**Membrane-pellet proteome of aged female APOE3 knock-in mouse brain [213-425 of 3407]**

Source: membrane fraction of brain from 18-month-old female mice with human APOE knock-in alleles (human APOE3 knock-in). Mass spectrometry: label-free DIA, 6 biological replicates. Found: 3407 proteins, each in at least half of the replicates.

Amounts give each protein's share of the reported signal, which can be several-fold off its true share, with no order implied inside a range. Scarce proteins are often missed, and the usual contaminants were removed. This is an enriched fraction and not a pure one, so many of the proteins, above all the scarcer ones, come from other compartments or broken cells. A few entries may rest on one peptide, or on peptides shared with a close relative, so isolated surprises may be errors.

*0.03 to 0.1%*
Gene	Accession	Protein
Acot7	Q91V12	Cytosolic acyl coenzyme A thioester hydrolase
Actn1	Q7TPR4	Alpha-actinin-1
Actr2	P61161	Actin-related protein 2
Adam22	Q9R1V6	Disintegrin and metalloproteinase domain-containing protein 22
Add1	Q9QYC0	Alpha-adducin
Add2	Q9QYB8	Beta-adducin
Ahcyl1	Q80SW1	S-adenosylhomocysteine hydrolase-like protein 1
Ak1	Q9R0Y5	Adenylate kinase isoenzyme 1
Aldh5a1	Q8BWF0	Succinate-semialdehyde dehydrogenase, mitochondrial
Aldoc	P05063	Fructose-bisphosphate aldolase C
Amph	Q7TQF7	Amphiphysin
Ank2	Q8C8R3	Ankyrin-2
Anxa5	P48036	Annexin A5
Anxa6	P14824	Annexin A6
Ap2a2	P17427	AP-2 complex subunit alpha-2
Apoo	Q9DCZ4	MICOS complex subunit Mic26
Arf3	P61205	ADP-ribosylation factor 3
Arglu1	Q3UL36	Arginine and glutamate-rich protein 1
Arpc3	Q9JM76	Actin-related protein 2/3 complex subunit 3
Arpc4	P59999	Actin-related protein 2/3 complex subunit 4
Atp12a	Q9Z1W8	Potassium-transporting ATPase alpha chain 2
Atp1b3	P97370	Sodium/potassium-transporting ATPase subunit beta-3
Atp2a2	O55143	Sarcoplasmic/endoplasmic reticulum calcium ATPase 2
Atp2b4	Q6Q477	Plasma membrane calcium-transporting ATPase 4
Atp4a	Q64436	Potassium-transporting ATPase alpha chain 1
Atp5f1d	Q9D3D9	ATP synthase F(1) complex subunit delta, mitochondrial
Atp5me	Q06185	ATP synthase F(0) complex subunit e, mitochondrial
Atp5pf	P97450	ATP synthase peripheral stalk subunit F6, mitochondrial
Atp6v0c	P63082	V-type proton ATPase 16 kDa proteolipid subunit c
Atp6v1b1	Q91YH6	V-type proton ATPase subunit B, kidney isoform
Atp6v1c1	Q9Z1G3	V-type proton ATPase subunit C 1
Atp6v1d	P57746	V-type proton ATPase subunit D
Atp6v1f	Q9D1K2	V-type proton ATPase subunit F
Atp6v1h	Q8BVE3	V-type proton ATPase subunit H
Bcan	Q61361	Brevican core protein
Bin1	O08539	Myc box-dependent-interacting protein 1
Bsn	O88737	Protein bassoon
Ca2	P00920	Carbonic anhydrase 2
Cadm2	Q8BLQ9	Cell adhesion molecule 2
Cadm3	Q99N28	Cell adhesion molecule 3
Cadm4	Q8R464	Cell adhesion molecule 4
Calb1	P12658	Calbindin
Calr	P14211	Calreticulin
Camk2d	Q6PHZ2	Calcium/calmodulin-dependent protein kinase type II subunit delta
Camk2g	Q923T9	Calcium/calmodulin-dependent protein kinase type II subunit gamma
Canx	P35564	Calnexin
Capza2	P47754	F-actin-capping protein subunit alpha-2
Capzb	P47757	F-actin-capping protein subunit beta
Cdc42	P60766	Cell division control protein 42 homolog
Ckap5	A2AGT5	Cytoskeleton-associated protein 5
Cntnap1	O54991	Contactin-associated protein 1
Cplx1	P63040	Complexin-1
Cpne6	Q9Z140	Copine-6
Crmp1	P97427	Dihydropyrimidinase-related protein 1
Ctnnd2	O35927	Catenin delta-2
Cyfip2	Q5SQX6	Cytoplasmic FMR1-interacting protein 2
Ddx5	Q61656	Probable ATP-dependent RNA helicase DDX5
Dlg4	Q62108	Disks large homolog 4
Dmtn	Q9WV69	Dematin
Dnm3	Q8BZ98	Dynamin-3
Dpp6	Q9Z218	A-type potassium channel modulatory protein DPP6
Dpysl3	Q62188	Dihydropyrimidinase-related protein 3
Dpysl4	O35098	Dihydropyrimidinase-related protein 4
Dync1h1	Q9JHU4	Cytoplasmic dynein 1 heavy chain 1
Dynll2	Q9D0M5	Dynein light chain 2, cytoplasmic
Eif4a2	P10630	Eukaryotic initiation factor 4A-II
Endod1	Q8C522	Endonuclease domain-containing 1 protein
Eno2	P17183	Gamma-enolase
Epb41l3	Q9WV92	Band 4.1-like protein 3
Etfb	Q9DCW4	Electron transfer flavoprotein subunit beta
Fkbp1a	P26883	Peptidyl-prolyl cis-trans isomerase FKBP1A
Fkbp2	P45878	Peptidyl-prolyl cis-trans isomerase FKBP2
Fus	P56959	RNA-binding protein FUS
Gap43	P06837	Neuromodulin
Gatd3	Q9D172	Glutamine amidotransferase-like class 1 domain-containing protein 3, mitochondrial
Gdi1	P50396	Rab GDP dissociation inhibitor alpha
Gja1	P23242	Gap junction alpha-1 protein
Gls	D3Z7P3	Glutaminase kidney isoform, mitochondrial
Gnaz	O70443	Guanine nucleotide-binding protein G(z) subunit alpha
Gpd2	Q64521	Glycerol-3-phosphate dehydrogenase, mitochondrial
Grhpr	Q91Z53	Glyoxylate reductase/hydroxypyruvate reductase
Grin1	P35438	Glutamate receptor ionotropic, NMDA 1
Gstp1	P19157	Glutathione S-transferase P 1
H3-5	P02301	Histone H3.3C
Hadhb	Q99JY0	Trifunctional enzyme subunit beta, mitochondrial
Hapln2	Q9ESM3	Hyaluronan and proteoglycan link protein 2
Hba	P01942	Hemoglobin subunit alpha
Hnrnpa1	P49312	Heterogeneous nuclear ribonucleoprotein A1
Hnrnpd	Q60668	Heterogeneous nuclear ribonucleoprotein D0
Hnrnpu	Q8VEK3	Heterogeneous nuclear ribonucleoprotein U
Hp1bp3	Q3TEA8	Heterochromatin protein 1-binding protein 3
Hsp90b1	P08113	Endoplasmin
Hspa12a	Q8K0U4	Heat shock 70 kDa protein 12A
Hspa2	P17156	Heat shock-related 70 kDa protein 2
Hspa5	P20029	Endoplasmic reticulum chaperone BiP
Hspa9	P38647	Stress-70 protein, mitochondrial
Hspd1	P63038	60 kDa heat shock protein, mitochondrial
Idh3g	P70404	Isocitrate dehydrogenase [NAD] subunit gamma 1, mitochondrial
Kcna1	P16388	Potassium voltage-gated channel subfamily A member 1
Kras	P32883	GTPase KRas
Ldha	P06151	L-lactate dehydrogenase A chain
Letm1	Q9Z2I0	Mitochondrial proton/calcium exchanger protein
Lgi1	Q9JIA1	Leucine-rich glioma-inactivated protein 1
Lgi3	Q8K406	Leucine-rich repeat LGI family member 3
Lsamp	Q8BLK3	Limbic system-associated membrane protein
Maoa	Q64133	Amine oxidase [flavin-containing] A
Map1b	P14873	Microtubule-associated protein 1B
Map1lc3b	Q9CQV6	Microtubule-associated protein 1 light chain 3 beta
Map2	P20357	Microtubule-associated protein 2
Mtatp8	P03930	ATP synthase F(0) complex subunit 8
Mtch2	Q791V5	Mitochondrial carrier homolog 2
Mtnd5	P03921	NADH-ubiquinone oxidoreductase chain 5
Myh10	Q61879	Myosin-10
Myl12b	Q3THE2	Myosin regulatory light chain 12B
Myl4	P09541	Myosin light chain 4
Myl6	Q60605	Myosin light polypeptide 6
Myo5a	Q99104	Unconventional myosin-Va
Napb	P28663	Beta-soluble NSF attachment protein
Napg	Q9CWZ7	Gamma-soluble NSF attachment protein
Ndrg1	Q62433	Protein NDRG1
Ndrg2	Q9QYG0	Protein NDRG2
Ndufa11	Q9D8B4	NADH dehydrogenase [ubiquinone] 1 alpha subcomplex subunit 11
Ndufa12	Q7TMF3	NADH dehydrogenase [ubiquinone] 1 alpha subcomplex subunit 12
Ndufa2	Q9CQ75	NADH dehydrogenase [ubiquinone] 1 alpha subcomplex subunit 2
Ndufa6	Q9CQZ5	NADH dehydrogenase [ubiquinone] 1 alpha subcomplex subunit 6
Ndufa7	Q9Z1P6	NADH dehydrogenase [ubiquinone] 1 alpha subcomplex subunit 7
Ndufb11	O09111	NADH dehydrogenase [ubiquinone] 1 beta subcomplex subunit 11, mitochondrial
Ndufb4	Q9CQC7	NADH dehydrogenase [ubiquinone] 1 beta subcomplex subunit 4
Ndufb9	Q9CQJ8	NADH dehydrogenase [ubiquinone] 1 beta subcomplex subunit 9
Ndufs7	Q9DC70	NADH dehydrogenase [ubiquinone] iron-sulfur protein 7, mitochondrial
Ndufs8	Q8K3J1	NADH dehydrogenase [ubiquinone] iron-sulfur protein 8, mitochondrial
Ndufv1	Q91YT0	NADH dehydrogenase [ubiquinone] flavoprotein 1, mitochondrial
Necap1	Q9CR95	Adaptin ear-binding coat-associated protein 1
Nipsnap1	O55125	Protein NipSnap homolog 1
Nipsnap2	O55126	Protein NipSnap homolog 2
Ntm	Q99PJ0	Neurotrimin
Oxct1	Q9D0K2	Succinyl-CoA:3-ketoacid coenzyme A transferase 1, mitochondrial
Pafah1b2	Q61206	Platelet-activating factor acetylhydrolase IB subunit alpha2
Palm	Q9Z0P4	Paralemmin-1
Pc	Q05920	Pyruvate carboxylase, mitochondrial
Pclo	Q9QYX7	Protein piccolo
Pfn2	Q9JJV2	Profilin-2
Pgam1	Q9DBJ1	Phosphoglycerate mutase 1
Pgk1	P09411	Phosphoglycerate kinase 1
Phb1	P67778	Prohibitin 1
Plec	Q9QXS1	Plectin
Pllp	Q9DCU2	Plasmolipin
Plpp3	Q99JY8	Phospholipid phosphatase 3
Ppp2r1a	Q76MZ3	Serine/threonine-protein phosphatase 2A 65 kDa regulatory subunit A alpha isoform
Prdx1	P35700	Peroxiredoxin-1
Prdx2	Q61171	Peroxiredoxin-2
Prdx3	P20108	Thioredoxin-dependent peroxide reductase, mitochondrial
Prkcg	P63318	Protein kinase C gamma type
Psd	Q5DTT2	PH and SEC7 domain-containing protein 1
Ptprz1	B9EKR1	Receptor-type tyrosine-protein phosphatase zeta
Pycr2	Q922Q4	Pyrroline-5-carboxylate reductase 2
Rab11b	P46638	Ras-related protein Rab-11B
Rab14	Q91V41	Ras-related protein Rab-14
Rab2a	P53994	Ras-related protein Rab-2A
Rab5c	P35278	Ras-related protein Rab-5C
Rab6b	P61294	Ras-related protein Rab-6B
Rab7a	P51150	Ras-related protein Rab-7a
Rala	P63321	Ras-related protein Ral-A
Rap1a	P62835	Ras-related protein Rap-1A
Rap1b	Q99JI6	Ras-related protein Rap-1b
Rdx	P26043	Radixin
Rpl13	P47963	Large ribosomal subunit protein eL13
Rpl27a	P14115	Large ribosomal subunit protein uL15
Rplp1	P47955	Large ribosomal subunit protein P1
Rps25	P62852	Small ribosomal subunit protein eS25
Rtn1	Q8K0T0	Reticulon-1
Samm50	Q8BGH2	Sorting and assembly machinery component 50 homolog
Septin6	Q9R1T4	Septin-6
Septin8	Q8CHH9	Septin-8
Sfxn1	Q99JR1	Sideroflexin-1
Sfxn5	Q925N0	Sideroflexin-5
Sirpa	P97797	Tyrosine-protein phosphatase non-receptor type substrate 1
Slc17a7	Q3TXX4	Vesicular glutamate transporter 1
Slc25a13	Q9QXX4	Electrogenic aspartate/glutamate antiporter SLC25A13, mitochondrial
Slc25a22	Q9D6M3	Mitochondrial glutamate carrier 1
Slc2a1	P17809	Solute carrier family 2, facilitated glucose transporter member 1
Slc2a3	P32037	Solute carrier family 2, facilitated glucose transporter member 3
Slc4a4	O88343	Electrogenic sodium bicarbonate cotransporter 1
Slc6a1	P31648	Sodium- and chloride-dependent GABA transporter 1
Slc8a2	Q8K596	Sodium/calcium exchanger 2
Snap91	Q61548	Clathrin coat assembly protein AP180
Sncb	Q91ZZ3	Beta-synuclein
Sod1	P08228	Superoxide dismutase [Cu-Zn]
Srsf3	P84104	Serine/arginine-rich splicing factor 3
Stx1a	O35526	Syntaxin-1A
Sucla2	Q9Z2I9	Succinate--CoA ligase [ADP-forming] subunit beta, mitochondrial
Suclg1	Q9WUM5	Succinate--CoA ligase [ADP/GDP-forming] subunit alpha, mitochondrial
Sv2a	Q9JIS5	Synaptic vesicle glycoprotein 2A
Sv2b	Q8BG39	Synaptic vesicle glycoprotein 2B
Syngap1	F6SEU4	Ras/Rap GTPase-activating protein SynGAP
Synpo	Q8CC35	Synaptopodin
Syt2	P46097	Synaptotagmin-2
Syt5	Q9R0N5	Synaptotagmin-5
Tmem33	Q9CR67	Transmembrane protein 33
Tmem65	Q4VAE3	Transmembrane protein 65
Tnr	Q8BYI9	Tenascin-R
Tomm70	Q9CZW5	Mitochondrial import receptor subunit TOM70
Tpi1	P17751	Triosephosphate isomerase
Tpm1	P58771	Tropomyosin alpha-1 chain
Tpm3	P21107	Tropomyosin alpha-3 chain
Tubb2b	Q9CWF2	Tubulin beta-2B chain
Ube2n	P61089	Ubiquitin-conjugating enzyme E2 N
Uqcr10	Q8R1I1	Cytochrome b-c1 complex subunit 9
Uqcrq	Q9CQ69	Cytochrome b-c1 complex subunit 8
Vapa	Q9WV55	Vesicle-associated membrane protein-associated protein A
Vat1	Q62465	Synaptic vesicle membrane protein VAT-1 homolog
Vcp	Q01853	Transitional endoplasmic reticulum ATPase
Wdr1	O88342	WD repeat-containing protein 1